**FYVE, RhoGEF and PH domain-containing protein 6 (Fgd6), Mus musculus**

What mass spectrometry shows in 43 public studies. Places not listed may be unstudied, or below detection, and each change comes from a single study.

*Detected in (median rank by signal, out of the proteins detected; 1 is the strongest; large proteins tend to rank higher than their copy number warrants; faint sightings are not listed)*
- MH22a cells	rank 1600 of 6300 (1 study)
- spermatocytes	rank 2600 of 7000 (1 study)
- liver sinusoidal endothelial cells	rank 2600 of 6500 (1 study)
- liver endothelial cells	rank 2100 of 4100 (1 study)
- pancreatic cancer cells	rank 2800 of 7100 (1 study)
- spinal cord macrophages	rank 3000 of 8400 (1 study)
- spermatogonia	rank 2900 of 5900 (2 studies, 2300 to 3500)
- IMG microglial cells	rank 4000 of 7700 (2 studies, 3600 to 4400)
- liver	rank 3800 of 6500 (14 studies, middle half 3300 to 4600)
- testis	rank 4700 of 9600 (2 studies, 3500 to 6000)
- hepatoma cells	rank 4600 of 8600 (1 study)
- glomeruli	rank 5200 of 9700 (1 study)
- kidney glomerulus	rank 5100 of 8800 (1 study)
- colon epithelial cells	rank 4800 of 7300 (2 studies, 4500 to 5100)
- brain	rank 5500 of 9700 (2 studies, 5300 to 5700)
- striatum	rank 5000 of 7800 (1 study)
- kidney	rank 6000 of 11000 (1 study)

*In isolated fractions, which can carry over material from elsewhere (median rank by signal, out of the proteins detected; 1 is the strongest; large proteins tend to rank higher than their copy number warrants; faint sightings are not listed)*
- primary hepatocytes, culture medium	rank 600 of 2900 (1 study)

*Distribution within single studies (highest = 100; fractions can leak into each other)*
- liver 100, brain 67, kidney 55

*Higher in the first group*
- splenic CD23+ B cells from mice, purified and stimulated in vitro | TLR9 ligand added vs none, in wild-type B cells stimulated with anti-IgM and anti-CD40 | 2-fold (n=4)
- splenic CD23+ B cells from mice, purified and stimulated in vitro | TLR9 ligand added vs none, in Rock1 knockout B cells stimulated with anti-IgM and anti-CD40 | 2-fold (n=4)
- cytoplasmic fraction of livers from 3-month-old C57BL/6 mice | hepatocyte-specific Atg7 knockout vs control | 3.4-fold
- pancreas of mice | Navitoclax vs vehicle in cerulein-induced acute pancreatitis | quantified only in AP + Navitoclax (n=6)

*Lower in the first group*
- quiescent primary lung fibroblasts from mice, grown to confluence in culture | 450 mOsm/l medium vs 350 mOsm/l control, both at 37 °C | 1.4-fold (n=2)
- quiescent primary lung fibroblasts from mice, grown to confluence in culture | 32 °C vs 37 °C, both in 350 mOsm/l medium | 2.7-fold (n=2)
- sorted male germ cells from mouse testis | early pachytene vs zygotene spermatocytes | 2.5-fold (n=3)

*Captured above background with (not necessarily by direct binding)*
- streptavidin pull-downs of biotinylated proteins from cortex of adult mice with astrocyte-specific AAV expression | astrocyte TurboID pull-down vs tdTomato control pull-down, both PBS-injected | quantified only in TurboID PBS (n=3)
- streptavidin pull-downs of TurboID-biotinylated proteins from mouse N2a neuroblastoma cells stably expressing TurboID, labelled with 50 µM biotin for 30 min | BIN1 isoform 1-TurboID vs cytosolic TurboID proximity labeling | 4-fold (n=3)

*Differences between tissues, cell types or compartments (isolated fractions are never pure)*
- Mus musculus | liver vs brain | 1.5-fold higher (n=2)

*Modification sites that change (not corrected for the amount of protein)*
- S1262 phosphorylation (Q69ZL1): hippocampus of adult male C57BL/6N mice | pilocarpine-induced status epilepticus vs mock treatment, both 4 h after, diazepam given to both | 1.5-fold higher (n=4)
- S1262 phosphorylation (Q69ZL1): hippocampus of adult male C57BL/6N mice | pilocarpine-induced status epilepticus vs mock treatment, both 24 h after, diazepam given to both | 1.6-fold higher (n=4)
- S494 phosphorylation (Q69ZL1): hippocampus of adult male C57BL/6N mice | pilocarpine-induced status epilepticus vs mock treatment, both 24 h after, diazepam given to both | 1.4-fold higher (n=4)
- S494 phosphorylation (Q69ZL1): mouse NMuMG mammary epithelial cells stably expressing the indicated construct | Fgfr2 lacking exon 18 fused to Bicc1 vs full-length Fgfr2 fused to Bicc1 | 1.7-fold higher (n=3)
- S557 phosphorylation (Q69ZL1): liver of mice | long-acting glucagon analogue vs vehicle, chow diet | 1.9-fold lower (n=4)
- S557 phosphorylation (Q69ZL1): mouse NMuMG mammary epithelial cells stably expressing the indicated construct | Fgfr2 lacking exon 18 overexpression vs GFP | 2.3-fold higher (n=4)
- S557 phosphorylation (Q69ZL1): mouse NMuMG mammary epithelial cells stably expressing the indicated construct | Fgfr2 lacking exon 18 vs full-length Fgfr2 | 2-fold higher (n=4)
- S557 phosphorylation (Q69ZL1): mouse NMuMG mammary epithelial cells stably expressing the indicated construct | Fgfr2 lacking exon 18 fused to Bicc1 vs full-length Fgfr2 fused to Bicc1 | 1.5-fold higher (n=3)
- S583 phosphorylation (Q69ZL1): ULK1/ULK2 double knockout mouse embryonic fibroblasts | HBSS starvation (1 h) vs fed DMEM, in ULK1-re-expressing cells | 2.1-fold lower (n=5)
- S670 phosphorylation (Q69ZL1): mouse NMuMG mammary epithelial cells stably expressing the indicated construct | Fgfr2 lacking exon 18 fused to Bicc1 vs full-length Fgfr2 fused to Bicc1 | 1.9-fold higher (n=3)